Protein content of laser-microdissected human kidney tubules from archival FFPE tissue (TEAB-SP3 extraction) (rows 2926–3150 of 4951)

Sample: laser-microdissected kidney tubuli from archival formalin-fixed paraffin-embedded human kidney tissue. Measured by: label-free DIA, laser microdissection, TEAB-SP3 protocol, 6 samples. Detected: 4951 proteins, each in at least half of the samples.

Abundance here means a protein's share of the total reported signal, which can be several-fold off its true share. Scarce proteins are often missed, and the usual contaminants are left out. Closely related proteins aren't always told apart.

{"Gene name": "PLXDC2", "Amount (ppm)": 23, "Found in": "6/6"}
{"Gene name": "HPGD", "Amount (ppm)": 23, "Found in": "5/6"}
{"Gene name": "ESRP2", "Amount (ppm)": 23, "Found in": "5/6"}
{"Gene name": "GBF1", "Amount (ppm)": 23, "Found in": "6/6"}
{"Gene name": "CNNM2", "Amount (ppm)": 23, "Found in": "6/6"}
{"Gene name": "RHOG", "Amount (ppm)": 23, "Found in": "6/6"}
{"Gene name": "SLC30A1", "Amount (ppm)": 23, "Found in": "6/6"}
{"Gene name": "RP2", "Amount (ppm)": 23, "Found in": "6/6"}
{"Gene name": "CFI", "Amount (ppm)": 23, "Found in": "6/6"}
{"Gene name": "ZDHHC5", "Amount (ppm)": 23, "Found in": "6/6"}
{"Gene name": "ARMC1", "Amount (ppm)": 23, "Found in": "6/6"}
{"Gene name": "DIP2B", "Amount (ppm)": 23, "Found in": "6/6"}
{"Gene name": "RABGGTA", "Amount (ppm)": 23, "Found in": "6/6"}
{"Gene name": "PPP2R2D", "Amount (ppm)": 23, "Found in": "6/6"}
{"Gene name": "MSH2", "Amount (ppm)": 23, "Found in": "6/6"}
{"Gene name": "RBCK1", "Amount (ppm)": 23, "Found in": "6/6"}
{"Gene name": "GOLM1", "Amount (ppm)": 23, "Found in": "6/6"}
{"Gene name": "PGLYRP2", "Amount (ppm)": 23, "Found in": "6/6"}
{"Gene name": "OSBPL9", "Amount (ppm)": 23, "Found in": "6/6"}
{"Gene name": "NUDT3", "Amount (ppm)": 23, "Found in": "6/6"}
{"Gene name": "HEXIM1", "Amount (ppm)": 23, "Found in": "6/6"}
{"Gene name": "EIF3G", "Amount (ppm)": 23, "Found in": "6/6"}
{"Gene name": "TAF10", "Amount (ppm)": 23, "Found in": "6/6"}
{"Gene name": "HDHD2", "Amount (ppm)": 23, "Found in": "6/6"}
{"Gene name": "COPS3", "Amount (ppm)": 23, "Found in": "6/6"}
{"Gene name": "MFN2", "Amount (ppm)": 23, "Found in": "6/6"}
{"Gene name": "PGGT1B", "Amount (ppm)": 23, "Found in": "6/6"}
{"Gene name": "NDUFS8", "Amount (ppm)": 23, "Found in": "6/6"}
{"Gene name": "HMOX2", "Amount (ppm)": 23, "Found in": "6/6"}
{"Gene name": "AARSD1", "Amount (ppm)": 23, "Found in": "6/6"}
{"Gene name": "GSTZ1", "Amount (ppm)": 23, "Found in": "6/6"}
{"Gene name": "COMTD1", "Amount (ppm)": 23, "Found in": "6/6"}
{"Gene name": "TSC22D4", "Amount (ppm)": 23, "Found in": "6/6"}
{"Gene name": "SVIP", "Amount (ppm)": 23, "Found in": "6/6"}
{"Gene name": "DCTN6", "Amount (ppm)": 23, "Found in": "6/6"}
{"Gene name": "PALS1", "Amount (ppm)": 23, "Found in": "6/6"}
{"Gene name": "HTT", "Amount (ppm)": 22, "Found in": "6/6"}
{"Gene name": "SEH1L", "Amount (ppm)": 22, "Found in": "6/6"}
{"Gene name": "TAB1", "Amount (ppm)": 22, "Found in": "6/6"}
{"Gene name": "C2CD5", "Amount (ppm)": 22, "Found in": "6/6"}
{"Gene name": "BZW1", "Amount (ppm)": 22, "Found in": "6/6"}
{"Gene name": "PTEN", "Amount (ppm)": 22, "Found in": "6/6"}
{"Gene name": "MRPS11", "Amount (ppm)": 22, "Found in": "6/6"}
{"Gene name": "PAPSS1", "Amount (ppm)": 22, "Found in": "6/6"}
{"Gene name": "SMIM1", "Amount (ppm)": 22, "Found in": "6/6"}
{"Gene name": "LRRFIP1", "Amount (ppm)": 22, "Found in": "6/6"}
{"Gene name": "TCEAL4", "Amount (ppm)": 22, "Found in": "6/6"}
{"Gene name": "SLC5A12", "Amount (ppm)": 22, "Found in": "6/6"}
{"Gene name": "FAM114A1", "Amount (ppm)": 22, "Found in": "6/6"}
{"Gene name": "ACSS2", "Amount (ppm)": 22, "Found in": "6/6"}
{"Gene name": "FCSK", "Amount (ppm)": 22, "Found in": "6/6"}
{"Gene name": "NCK2", "Amount (ppm)": 22, "Found in": "6/6"}
{"Gene name": "PTPRS", "Amount (ppm)": 22, "Found in": "6/6"}
{"Gene name": "TERF2IP", "Amount (ppm)": 22, "Found in": "6/6"}
{"Gene name": "BABAM2", "Amount (ppm)": 22, "Found in": "6/6"}
{"Gene name": "IPO4", "Amount (ppm)": 22, "Found in": "6/6"}
{"Gene name": "DYNLL1", "Amount (ppm)": 22, "Found in": "6/6"}
{"Gene name": "EIF3K", "Amount (ppm)": 22, "Found in": "6/6"}
{"Gene name": "PLXNB1", "Amount (ppm)": 22, "Found in": "6/6"}
{"Gene name": "ARFGEF2", "Amount (ppm)": 22, "Found in": "6/6"}
{"Gene name": "PTGR3", "Amount (ppm)": 22, "Found in": "6/6"}
{"Gene name": "CUX1", "Amount (ppm)": 22, "Found in": "6/6"}
{"Gene name": "SIPA1L1", "Amount (ppm)": 22, "Found in": "6/6"}
{"Gene name": "CAPNS2", "Amount (ppm)": 22, "Found in": "6/6"}
{"Gene name": "PRMT5", "Amount (ppm)": 22, "Found in": "6/6"}
{"Gene name": "MAPK14", "Amount (ppm)": 22, "Found in": "6/6"}
{"Gene name": "PWP1", "Amount (ppm)": 22, "Found in": "6/6"}
{"Gene name": "RETSAT", "Amount (ppm)": 22, "Found in": "6/6"}
{"Gene name": "STAT6", "Amount (ppm)": 22, "Found in": "6/6"}
{"Gene name": "HACL1", "Amount (ppm)": 22, "Found in": "6/6"}
{"Gene name": "S100A8", "Amount (ppm)": 22, "Found in": "6/6"}
{"Gene name": "PPIF", "Amount (ppm)": 22, "Found in": "6/6"}
{"Gene name": "CLPTM1", "Amount (ppm)": 22, "Found in": "6/6"}
{"Gene name": "STRAP", "Amount (ppm)": 22, "Found in": "6/6"}
{"Gene name": "MPC2", "Amount (ppm)": 22, "Found in": "6/6"}
{"Gene name": "AFTPH", "Amount (ppm)": 22, "Found in": "6/6"}
{"Gene name": "CRYZL1", "Amount (ppm)": 22, "Found in": "6/6"}
{"Gene name": "PKD2", "Amount (ppm)": 22, "Found in": "6/6"}
{"Gene name": "SRM", "Amount (ppm)": 22, "Found in": "6/6"}
{"Gene name": "NUP160", "Amount (ppm)": 22, "Found in": "6/6"}
{"Gene name": "DKC1", "Amount (ppm)": 22, "Found in": "6/6"}
{"Gene name": "COQ4", "Amount (ppm)": 22, "Found in": "6/6"}
{"Gene name": "LACTB", "Amount (ppm)": 22, "Found in": "6/6"}
{"Gene name": "SMCHD1", "Amount (ppm)": 22, "Found in": "6/6"}
{"Gene name": "TOMM22", "Amount (ppm)": 22, "Found in": "6/6"}
{"Gene name": "SLC5A1", "Amount (ppm)": 22, "Found in": "5/6"}
{"Gene name": "BRK1", "Amount (ppm)": 22, "Found in": "6/6"}
{"Gene name": "HECTD1", "Amount (ppm)": 22, "Found in": "6/6"}
{"Gene name": "NUP54", "Amount (ppm)": 22, "Found in": "6/6"}
{"Gene name": "NGLY1", "Amount (ppm)": 22, "Found in": "6/6"}
{"Gene name": "BZW2", "Amount (ppm)": 22, "Found in": "6/6"}
{"Gene name": "TAX1BP3", "Amount (ppm)": 22, "Found in": "6/6"}
{"Gene name": "PIK3CB", "Amount (ppm)": 22, "Found in": "6/6"}
{"Gene name": "LMTK2", "Amount (ppm)": 22, "Found in": "6/6"}
{"Gene name": "PSME3IP1", "Amount (ppm)": 22, "Found in": "6/6"}
{"Gene name": "ATP13A3", "Amount (ppm)": 22, "Found in": "6/6"}
{"Gene name": "LXN", "Amount (ppm)": 21, "Found in": "6/6"}
{"Gene name": "MRPL47", "Amount (ppm)": 21, "Found in": "6/6"}
{"Gene name": "DPY30", "Amount (ppm)": 21, "Found in": "6/6"}
{"Gene name": "BAG2", "Amount (ppm)": 21, "Found in": "5/6"}
{"Gene name": "TUBA1C", "Amount (ppm)": 21, "Found in": "6/6"}
{"Gene name": "SNX15", "Amount (ppm)": 21, "Found in": "6/6"}
{"Gene name": "RABGGTB", "Amount (ppm)": 21, "Found in": "6/6"}
{"Gene name": "PDSS2", "Amount (ppm)": 21, "Found in": "6/6"}
{"Gene name": "PPP1R13L", "Amount (ppm)": 21, "Found in": "6/6"}
{"Gene name": "SERPINB9", "Amount (ppm)": 21, "Found in": "6/6"}
{"Gene name": "CFHR4", "Amount (ppm)": 21, "Found in": "5/6"}
{"Gene name": "CSNK2A1", "Amount (ppm)": 21, "Found in": "6/6"}
{"Gene name": "HNRNPH2", "Amount (ppm)": 21, "Found in": "6/6"}
{"Gene name": "FERMT3", "Amount (ppm)": 21, "Found in": "6/6"}
{"Gene name": "BIN1", "Amount (ppm)": 21, "Found in": "6/6"}
{"Gene name": "LSG1", "Amount (ppm)": 21, "Found in": "6/6"}
{"Gene name": "ADPRS", "Amount (ppm)": 21, "Found in": "6/6"}
{"Gene name": "ABCB7", "Amount (ppm)": 21, "Found in": "6/6"}
{"Gene name": "AFG1L", "Amount (ppm)": 21, "Found in": "6/6"}
{"Gene name": "ALG5", "Amount (ppm)": 21, "Found in": "6/6"}
{"Gene name": "HDGFL3", "Amount (ppm)": 21, "Found in": "6/6"}
{"Gene name": "ARMCX3", "Amount (ppm)": 21, "Found in": "6/6"}
{"Gene name": "CD93", "Amount (ppm)": 21, "Found in": "6/6"}
{"Gene name": "FBXL18", "Amount (ppm)": 21, "Found in": "5/6"}
{"Gene name": "DNAJB11", "Amount (ppm)": 21, "Found in": "6/6"}
{"Gene name": "H6PD", "Amount (ppm)": 21, "Found in": "6/6"}
{"Gene name": "FMNL3", "Amount (ppm)": 21, "Found in": "6/6"}
{"Gene name": "HMGB2", "Amount (ppm)": 21, "Found in": "6/6"}
{"Gene name": "VMA12", "Amount (ppm)": 21, "Found in": "6/6"}
{"Gene name": "FASTKD2", "Amount (ppm)": 21, "Found in": "6/6"}
{"Gene name": "EEFSEC", "Amount (ppm)": 21, "Found in": "6/6"}
{"Gene name": "MRC1", "Amount (ppm)": 21, "Found in": "5/6"}
{"Gene name": "AURKAIP1", "Amount (ppm)": 21, "Found in": "6/6"}
{"Gene name": "PPP1R13B", "Amount (ppm)": 21, "Found in": "6/6"}
{"Gene name": "Q6ZSR9", "Amount (ppm)": 21, "Found in": "6/6"}
{"Gene name": "PSMF1", "Amount (ppm)": 21, "Found in": "6/6"}
{"Gene name": "BAIAP2L2", "Amount (ppm)": 21, "Found in": "5/6"}
{"Gene name": "ACTN2", "Amount (ppm)": 21, "Found in": "6/6"}
{"Gene name": "SRXN1", "Amount (ppm)": 21, "Found in": "5/6"}
{"Gene name": "ATP6AP1", "Amount (ppm)": 21, "Found in": "6/6"}
{"Gene name": "MT1H", "Amount (ppm)": 21, "Found in": "6/6"}
{"Gene name": "STX8", "Amount (ppm)": 21, "Found in": "6/6"}
{"Gene name": "TMEM33", "Amount (ppm)": 21, "Found in": "6/6"}
{"Gene name": "ACADL", "Amount (ppm)": 21, "Found in": "6/6"}
{"Gene name": "VPS25", "Amount (ppm)": 21, "Found in": "6/6"}
{"Gene name": "NENF", "Amount (ppm)": 21, "Found in": "6/6"}
{"Gene name": "AACS", "Amount (ppm)": 21, "Found in": "6/6"}
{"Gene name": "PPP1R18", "Amount (ppm)": 21, "Found in": "6/6"}
{"Gene name": "PNPLA8", "Amount (ppm)": 21, "Found in": "5/6"}
{"Gene name": "NUDT12", "Amount (ppm)": 21, "Found in": "6/6"}
{"Gene name": "TRMT61B", "Amount (ppm)": 21, "Found in": "6/6"}
{"Gene name": "FHL1", "Amount (ppm)": 21, "Found in": "6/6"}
{"Gene name": "CRIP1", "Amount (ppm)": 21, "Found in": "5/6"}
{"Gene name": "RDH12", "Amount (ppm)": 21, "Found in": "5/6"}
{"Gene name": "NHLRC2", "Amount (ppm)": 21, "Found in": "6/6"}
{"Gene name": "DDX56", "Amount (ppm)": 21, "Found in": "6/6"}
{"Gene name": "MRPS17", "Amount (ppm)": 21, "Found in": "6/6"}
{"Gene name": "LTBP1", "Amount (ppm)": 21, "Found in": "6/6"}
{"Gene name": "CCDC51", "Amount (ppm)": 21, "Found in": "6/6"}
{"Gene name": "SLC44A2", "Amount (ppm)": 20, "Found in": "6/6"}
{"Gene name": "DPYD", "Amount (ppm)": 20, "Found in": "6/6"}
{"Gene name": "RPS7", "Amount (ppm)": 20, "Found in": "6/6"}
{"Gene name": "FYTTD1", "Amount (ppm)": 20, "Found in": "5/6"}
{"Gene name": "PEF1", "Amount (ppm)": 20, "Found in": "6/6"}
{"Gene name": "NHERF4", "Amount (ppm)": 20, "Found in": "6/6"}
{"Gene name": "SLC12A2", "Amount (ppm)": 20, "Found in": "6/6"}
{"Gene name": "PRRC2B", "Amount (ppm)": 20, "Found in": "6/6"}
{"Gene name": "ARFGAP3", "Amount (ppm)": 20, "Found in": "6/6"}
{"Gene name": "CRNKL1", "Amount (ppm)": 20, "Found in": "6/6"}
{"Gene name": "SLC35A4", "Amount (ppm)": 20, "Found in": "5/6"}
{"Gene name": "ALCAM", "Amount (ppm)": 20, "Found in": "6/6"}
{"Gene name": "SNRNP40", "Amount (ppm)": 20, "Found in": "6/6"}
{"Gene name": "IDE", "Amount (ppm)": 20, "Found in": "6/6"}
{"Gene name": "PBDC1", "Amount (ppm)": 20, "Found in": "6/6"}
{"Gene name": "CDK5", "Amount (ppm)": 20, "Found in": "6/6"}
{"Gene name": "C5orf24", "Amount (ppm)": 20, "Found in": "6/6"}
{"Gene name": "AKR1C1", "Amount (ppm)": 20, "Found in": "6/6"}
{"Gene name": "SH2B1", "Amount (ppm)": 20, "Found in": "6/6"}
{"Gene name": "NCBP2", "Amount (ppm)": 20, "Found in": "6/6"}
{"Gene name": "KHDRBS3", "Amount (ppm)": 20, "Found in": "6/6"}
{"Gene name": "GRB14", "Amount (ppm)": 20, "Found in": "6/6"}
{"Gene name": "YTHDF3", "Amount (ppm)": 20, "Found in": "6/6"}
{"Gene name": "WDR72", "Amount (ppm)": 20, "Found in": "6/6"}
{"Gene name": "SSR1", "Amount (ppm)": 20, "Found in": "6/6"}
{"Gene name": "VPS8", "Amount (ppm)": 20, "Found in": "6/6"}
{"Gene name": "PRKG1", "Amount (ppm)": 20, "Found in": "6/6"}
{"Gene name": "TPP1", "Amount (ppm)": 20, "Found in": "6/6"}
{"Gene name": "DDX47", "Amount (ppm)": 20, "Found in": "6/6"}
{"Gene name": "RAB6C", "Amount (ppm)": 20, "Found in": "6/6"}
{"Gene name": "ATXN1L", "Amount (ppm)": 20, "Found in": "6/6"}
{"Gene name": "PLOD1", "Amount (ppm)": 20, "Found in": "6/6"}
{"Gene name": "GSK3A", "Amount (ppm)": 20, "Found in": "6/6"}
{"Gene name": "RPS24", "Amount (ppm)": 20, "Found in": "6/6"}
{"Gene name": "TP53RK", "Amount (ppm)": 20, "Found in": "6/6"}
{"Gene name": "DPM1", "Amount (ppm)": 20, "Found in": "6/6"}
{"Gene name": "PKP3", "Amount (ppm)": 20, "Found in": "5/6"}
{"Gene name": "TMEM205", "Amount (ppm)": 20, "Found in": "6/6"}
{"Gene name": "PAM16", "Amount (ppm)": 20, "Found in": "6/6"}
{"Gene name": "NHSL1", "Amount (ppm)": 20, "Found in": "6/6"}
{"Gene name": "MFF", "Amount (ppm)": 20, "Found in": "6/6"}
{"Gene name": "YARS2", "Amount (ppm)": 20, "Found in": "6/6"}
{"Gene name": "TAOK3", "Amount (ppm)": 20, "Found in": "6/6"}
{"Gene name": "PTBP3", "Amount (ppm)": 20, "Found in": "6/6"}
{"Gene name": "HAL", "Amount (ppm)": 20, "Found in": "6/6"}
{"Gene name": "CTSG", "Amount (ppm)": 20, "Found in": "5/6"}
{"Gene name": "C1QBP", "Amount (ppm)": 20, "Found in": "6/6"}
{"Gene name": "DNAJC17", "Amount (ppm)": 20, "Found in": "6/6"}
{"Gene name": "MRPL53", "Amount (ppm)": 20, "Found in": "5/6"}
{"Gene name": "COMMD8", "Amount (ppm)": 20, "Found in": "6/6"}
{"Gene name": "SCYL2", "Amount (ppm)": 20, "Found in": "6/6"}
{"Gene name": "SLC25A20", "Amount (ppm)": 20, "Found in": "6/6"}
{"Gene name": "SGCD", "Amount (ppm)": 20, "Found in": "6/6"}
{"Gene name": "WIPI1", "Amount (ppm)": 20, "Found in": "6/6"}
{"Gene name": "PPME1", "Amount (ppm)": 20, "Found in": "6/6"}
{"Gene name": "INTS1", "Amount (ppm)": 20, "Found in": "6/6"}
{"Gene name": "FBXO22", "Amount (ppm)": 20, "Found in": "6/6"}
{"Gene name": "ELAC2", "Amount (ppm)": 20, "Found in": "6/6"}
{"Gene name": "BROX", "Amount (ppm)": 20, "Found in": "6/6"}
{"Gene name": "QNG1", "Amount (ppm)": 20, "Found in": "5/6"}
{"Gene name": "FNBP1L", "Amount (ppm)": 20, "Found in": "6/6"}
{"Gene name": "RANBP10", "Amount (ppm)": 20, "Found in": "6/6"}
{"Gene name": "POSTN", "Amount (ppm)": 20, "Found in": "6/6"}
{"Gene name": "AGPAT1", "Amount (ppm)": 20, "Found in": "6/6"}
{"Gene name": "MYO5A", "Amount (ppm)": 20, "Found in": "6/6"}
{"Gene name": "UCHL3", "Amount (ppm)": 20, "Found in": "6/6"}
{"Gene name": "TWF2", "Amount (ppm)": 19, "Found in": "6/6"}
{"Gene name": "KIF3A", "Amount (ppm)": 19, "Found in": "6/6"}
{"Gene name": "MRPL23", "Amount (ppm)": 19, "Found in": "6/6"}
{"Gene name": "SCARF2", "Amount (ppm)": 19, "Found in": "6/6"}